Growth factor receptor bound protein 2 (GRB2) in Macaca fascicularis

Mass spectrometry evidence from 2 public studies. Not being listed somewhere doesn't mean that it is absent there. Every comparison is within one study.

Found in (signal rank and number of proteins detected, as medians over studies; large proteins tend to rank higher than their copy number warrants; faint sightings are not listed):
- cerebral cortex	#780 of 5300 (1 study)
- spinal cord	#1200 of 5200 (1 study)

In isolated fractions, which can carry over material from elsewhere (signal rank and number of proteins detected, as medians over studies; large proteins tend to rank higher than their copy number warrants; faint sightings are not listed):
- cerebral cortex, synaptosomes	#1400 of 7900 (1 study)